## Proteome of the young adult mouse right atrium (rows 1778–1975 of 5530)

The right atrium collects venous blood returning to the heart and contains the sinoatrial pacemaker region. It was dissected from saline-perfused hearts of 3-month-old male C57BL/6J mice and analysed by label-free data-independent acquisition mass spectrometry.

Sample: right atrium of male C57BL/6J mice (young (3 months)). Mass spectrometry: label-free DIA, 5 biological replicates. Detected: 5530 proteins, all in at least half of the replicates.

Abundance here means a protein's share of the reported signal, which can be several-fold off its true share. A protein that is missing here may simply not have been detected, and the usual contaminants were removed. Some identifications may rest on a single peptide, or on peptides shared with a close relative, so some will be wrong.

Na(+)/H(+) exchange regulatory cofactor NHE-RF2 (Nherf2): 30 ppm; Lysosome-associated membrane glycoprotein 2 (Lamp2): 30 ppm; Proteasome activator complex subunit 1 (Psme1): 30 ppm; Protein phosphatase 1 regulatory subunit 7 (Ppp1r7): 30 ppm; SWI/SNF-related matrix-associated actin-dependent regulator of chromatin subfamily A member 5 (Smarca5): 30 ppm; Protein arginine methyltransferase NDUFAF7, mitochondrial (Ndufaf7): 30 ppm; Vacuolar protein sorting-associated protein 29 (Vps29): 29 ppm; Ankyrin repeat and SAM domain-containing protein 1A (Anks1a): 29 ppm; Kinesin-like protein KIF13A (Kif13a): 29 ppm; Secretory carrier-associated membrane protein 4 (Scamp4): 29 ppm; Protein phosphatase 1 regulatory subunit 3A (Ppp1r3a): 29 ppm.
Signal peptide peptidase (Hm13): 29 ppm; Cathepsin Z (Ctsz): 29 ppm; Fibroblast growth factor 2 (Fgf2): 29 ppm; Myelin expression factor 2 (Myef2): 29 ppm; BRO1 domain-containing protein BROX (Brox): 29 ppm; Rab GTPase-activating protein 1-like (Rabgap1l): 29 ppm; Vacuolar protein-sorting-associated protein 25 (Vps25): 29 ppm; Serrate RNA effector molecule homolog (Srrt): 29 ppm; NADH dehydrogenase (ubiquinone) complex I, assembly factor 6 (Ndufaf6): 29 ppm; Ectonucleoside triphosphate diphosphohydrolase 1 (Entpd1): 29 ppm; CLIP-associating protein 1 (Clasp1): 29 ppm.
Palmdelphin (Palmd): 29 ppm; SWI/SNF complex subunit SMARCC2 (Smarcc2): 29 ppm; Mitochondrial import receptor subunit TOM40B (Tomm40l): 29 ppm; Serine/threonine-protein kinase MRCK beta (Cdc42bpb): 29 ppm; Vesicle transport protein SEC20 (Bnip1): 29 ppm; Cytosolic 5'-nucleotidase 1A (Nt5c1a): 29 ppm; Chromodomain-helicase-DNA-binding protein 4 (Chd4): 29 ppm; Toll-interacting protein (Tollip): 29 ppm; Lipid droplet-associated hydrolase (Ldah): 29 ppm; Coiled-coil domain-containing protein 127 (Ccdc127): 29 ppm; Keratin, type II cytoskeletal 8 (Krt8): 29 ppm.
Phosphatidylinositol 3,4,5-trisphosphate 5-phosphatase 2 (Inppl1): 29 ppm; UMP-CMP kinase (Cmpk1): 29 ppm; DnaJ homolog subfamily C member 28 (Dnajc28): 29 ppm; Y-box-binding protein 3 (Ybx3): 29 ppm; CapZ-interacting protein (Rcsd1): 29 ppm; Retinol dehydrogenase 13 (Rdh13): 29 ppm; Myotilin (Myot): 28 ppm; GTP-binding protein Rheb (Rheb): 28 ppm; Chymase (Cma1): 28 ppm; Phenylalanine--tRNA ligase, mitochondrial (Fars2): 28 ppm; Transmembrane protein 256 (Tmem256): 28 ppm.
Thioredoxin-related transmembrane protein 4 (Tmx4): 28 ppm; Ubiquinol-cytochrome c reductase complex assembly factor 5 (Uqcc5): 28 ppm; Mitochondrial inner membrane protein Mpv17 (Mpv17): 28 ppm; Endoribonuclease LACTB2 (Lactb2): 28 ppm; FH1/FH2 domain-containing protein 3 (Fhod3): 28 ppm; Bifunctional coenzyme A synthase (Coasy): 28 ppm; Sorting nexin-27 (Snx27): 28 ppm; Ubiquitin-associated protein 2-like (Ubap2l): 28 ppm; Large ribosomal subunit protein eL32 (Rpl32): 28 ppm; Mitochondrial outer membrane protein SLC25A46 (Slc25a46): 28 ppm; 1-acyl-sn-glycerol-3-phosphate acyltransferase alpha (Agpat1): 28 ppm.
Prostaglandin F2 receptor negative regulator (Ptgfrn): 28 ppm; Proteasome assembly chaperone 2 (Psmg2): 28 ppm; Myosin light chain 1/3, skeletal muscle isoform (Myl1): 28 ppm; MOB kinase activator 2 (Mob2): 28 ppm; Ribosome-releasing factor 2, mitochondrial (Gfm2): 28 ppm; Myeloid leukemia factor 1 (Mlf1): 28 ppm; U5 small nuclear ribonucleoprotein 40 kDa protein (Snrnp40): 28 ppm; Protein C19orf12 homolog (Q8WUR0): 28 ppm; RNA-binding protein 14 (Rbm14): 28 ppm; Sorting nexin-12 (Snx12): 28 ppm; Bleomycin hydrolase (Blmh): 28 ppm.
DNA polymerase alpha subunit B (Pola2): 28 ppm, found in 3 of 5; Mitoguardin 2 (Miga2): 28 ppm; Phytanoyl-CoA dioxygenase, peroxisomal (Phyh): 28 ppm; GPI-anchor transamidase component PIGS (Pigs): 28 ppm; General transcription factor II-I (Gtf2i): 28 ppm; Synapsin-2 (Syn2): 28 ppm; Glypican-4 (Gpc4): 28 ppm; Histidine--tRNA ligase, mitochondrial (Hars2): 28 ppm; H/ACA ribonucleoprotein complex subunit 1 (Gar1): 28 ppm; THO complex subunit 4 (Alyref): 28 ppm; Protein Niban 1 (Niban1): 28 ppm.
Telethonin (Tcap): 28 ppm; Chondroitin sulfate proteoglycan 4 (Cspg4): 27 ppm; ER membrane protein complex subunit 1 (Emc1): 27 ppm; Mitochondrial inner membrane protein OXA1L (Oxa1l): 27 ppm; Protein SEC13 homolog (Sec13): 27 ppm; Phosphoribosylformylglycinamidine synthase (Pfas): 27 ppm; Cytochrome c oxidase assembly protein COX16 homolog, mitochondrial (Cox16): 27 ppm; Kelch-like protein 40 (Klhl40): 27 ppm; UDP-glucose 6-dehydrogenase (Ugdh): 27 ppm; Growth factor receptor-bound protein 14 (Grb14): 27 ppm; V-type proton ATPase subunit G 1 (Atp6v1g1): 27 ppm.
Proteasome subunit beta type-4 (Psmb4): 27 ppm; Peptidyl-prolyl cis-trans isomerase FKBP5 (Fkbp5): 27 ppm; Collagen alpha-1(III) chain (Col3a1): 27 ppm; Endoglin (Eng): 27 ppm; DnaJ homolog subfamily C member 30, mitochondrial (Dnajc30): 27 ppm; Heterogeneous nuclear ribonucleoprotein U-like protein 2 (Hnrnpul2): 27 ppm; Factor VII-activating protease (Habp2): 27 ppm, found in 4 of 5; V-type proton ATPase subunit B, brain isoform (Atp6v1b2): 27 ppm; Alpha-soluble NSF attachment protein (Napa): 27 ppm; Homeodomain-interacting protein kinase 2 (Hipk2): 27 ppm; Cleavage and polyadenylation specificity factor subunit 6 (Cpsf6): 27 ppm.
Acidic leucine-rich nuclear phosphoprotein 32 family member B (Anp32b): 27 ppm, found in 4 of 5; Tetratricopeptide repeat protein 38 (Ttc38): 27 ppm; LYR motif-containing protein 9 (Lyrm9): 27 ppm; Histone deacetylase complex subunit SAP18 (Sap18): 27 ppm; Guanylate cyclase soluble subunit beta-1 (Gucy1b1): 27 ppm; EH domain-containing protein 3 (Ehd3): 27 ppm; Ethanolamine-phosphate cytidylyltransferase (Pcyt2): 27 ppm; Complement C4-B (C4b): 27 ppm; Peroxisomal trans-2-enoyl-CoA reductase (Pecr): 27 ppm; Glucosamine-6-phosphate deaminase 2 (Gnpda2): 27 ppm; Ig heavy chain V region MOPC 47A (P01786): 27 ppm.
AP-1 complex subunit gamma-1 (Ap1g1): 27 ppm; Thimet oligopeptidase (Thop1): 27 ppm; Solute carrier family 25 member 34 (Slc25a34): 27 ppm; ADP-ribosylation factor GTPase-activating protein 2 (Arfgap2): 27 ppm; Podocan (Podn): 27 ppm; Pleckstrin homology domain-containing family A member 6 (Plekha6): 27 ppm; G protein-activated inward rectifier potassium channel 4 (Kcnj5): 27 ppm; Ubiquitin domain-containing protein UBFD1 (Ubfd1): 27 ppm; ADP-ribosyl cyclase/cyclic ADP-ribose hydrolase 1 (Cd38): 27 ppm; Iron-sulfur cluster transfer protein NUBPL (Nubpl): 27 ppm; 14 kDa phosphohistidine phosphatase (Phpt1): 27 ppm.
Ankyrin repeat and SOCS box protein 2 (Asb2): 27 ppm; AP-3 complex subunit mu-1 (Ap3m1): 27 ppm; Serine/threonine-protein kinase SIK3 (Sik3): 27 ppm; Large ribosomal subunit protein uL24m (Mrpl24): 27 ppm; Stalled ribosome sensor GCN1 (Gcn1): 27 ppm; Insulin-like growth factor-binding protein 7 (Igfbp7): 27 ppm; Interferon-inducible double-stranded RNA-dependent protein kinase activator A (Prkra): 27 ppm; Steryl-sulfatase (Sts): 27 ppm; Signal recognition particle receptor subunit alpha (Srpra): 26 ppm; Large ribosomal subunit protein P2 (Rplp2): 26 ppm; Ras-related protein Rap-2b (Rap2b): 26 ppm.
E3 ubiquitin-protein ligase RNF123 (Rnf123): 26 ppm; Cytochrome c oxidase subunit 1 (Mtco1): 26 ppm; 2-aminoethanethiol dioxygenase (Ado): 26 ppm; Phosphatidylinositol-binding clathrin assembly protein (Picalm): 26 ppm; Ras-interacting protein 1 (Rasip1): 26 ppm; Tapasin (Tapbp): 26 ppm; Pre-mRNA-processing-splicing factor 8 (Prpf8): 26 ppm; Selenoprotein P (Selenop): 26 ppm; PDZ and LIM domain protein 1 (Pdlim1): 26 ppm; Striatin-3 (Strn3): 26 ppm; Mitochondrial potassium channel (Ccdc51): 26 ppm.
Cytoskeleton-associated protein 5 (Ckap5): 26 ppm; Heterogeneous nuclear ribonucleoprotein D-like (Hnrnpdl): 26 ppm; BOS complex subunit NOMO1 (Nomo1): 26 ppm; RUN and FYVE domain-containing protein 1 (Rufy1): 26 ppm; Gephyrin (Gphn): 26 ppm; Proline dehydrogenase 1, mitochondrial (Prodh): 26 ppm; Collagen alpha-3(IV) chain (Col4a3): 26 ppm, found in 3 of 5; Large ribosomal subunit protein uL16m (Mrpl16): 26 ppm; Serine/threonine-protein phosphatase PGAM5, mitochondrial (Pgam5): 26 ppm; Phosphatidylinositol 4-kinase alpha (Pi4ka): 26 ppm; Complement component 1 Q subcomponent-binding protein, mitochondrial (C1qbp): 26 ppm.
Gap junction alpha-1 protein (Gja1): 26 ppm; Platelet glycoprotein Ib beta chain (Gp1bb): 26 ppm; Inositol polyphosphate 1-phosphatase (Inpp1): 26 ppm; Retinal rod rhodopsin-sensitive cGMP 3',5'-cyclic phosphodiesterase subunit delta (Pde6d): 26 ppm; Dolichyl-diphosphooligosaccharide--protein glycosyltransferase subunit STT3A (Stt3a): 26 ppm; Beta-hexosaminidase subunit beta (Hexb): 26 ppm; Vesicle-associated membrane protein 8 (Vamp8): 26 ppm; Large ribosomal subunit protein uL1m (Mrpl1): 26 ppm; Protein SGT1 homolog (Sugt1): 26 ppm; rRNA methyltransferase 1, mitochondrial (Mrm1): 26 ppm; 6-pyruvoyl tetrahydrobiopterin synthase (Pts): 26 ppm.
Glutamyl-tRNA(Gln) amidotransferase subunit A, mitochondrial (Qrsl1): 26 ppm; Microtubule-associated protein RP/EB family member 2 (Mapre2): 26 ppm; Lupus La protein homolog (Ssb): 26 ppm; Hsp70-binding protein 1 (Hspbp1): 26 ppm; Dolichyl-phosphate beta-glucosyltransferase (Alg5): 26 ppm; Protein phosphatase 1 regulatory subunit 12C (Ppp1r12c): 26 ppm; Lambda-crystallin homolog (Cryl1): 26 ppm; Abl interactor 1 (Abi1): 26 ppm; Nucleolar protein 58 (Nop58): 25 ppm; ATPase inhibitor, mitochondrial (Atp5if1): 25 ppm; TraB domain-containing protein (Trabd): 25 ppm.
IST1 homolog (Ist1): 25 ppm; Sorting nexin-1 (Snx1): 25 ppm; Aspartate--tRNA ligase, mitochondrial (Dars2): 25 ppm; ATP-dependent clpX-like chaperone, mitochondrial (Clpx): 25 ppm; Myosin light polypeptide 6 (Myl6): 25 ppm; Glutamyl-tRNA(Gln) amidotransferase subunit B, mitochondrial (Gatb): 25 ppm; Large ribosomal subunit protein mL66 (Mrps18a): 25 ppm; Mitochondrial coenzyme A diphosphatase NUDT8 (Nudt8): 25 ppm; Solute carrier family 35 member F6 (Slc35f6): 25 ppm; Ig lambda-1 chain V region (P01723): 25 ppm; Exocyst complex component 3 (Exoc3): 25 ppm.
Septin-2 (Septin2): 25 ppm; Mitochondrial import receptor subunit TOM20 homolog (Tomm20): 25 ppm; U5 small nuclear ribonucleoprotein 200 kDa helicase (Snrnp200): 25 ppm; Glypican-6 (Gpc6): 25 ppm; Proton-coupled zinc antiporter SLC30A9, mitochondrial (Slc30a9): 25 ppm; E3 ubiquitin-protein ligase UBR4 (Ubr4): 25 ppm; Syntaxin-8 (Stx8): 25 ppm; Endonuclease domain-containing 1 protein (Endod1): 25 ppm; Protein THEM6 (Them6): 25 ppm; Peptidyl-prolyl cis-trans isomerase NIMA-interacting 1 (Pin1): 25 ppm; Arachidonate 5-lipoxygenase-activating protein (Alox5ap): 25 ppm.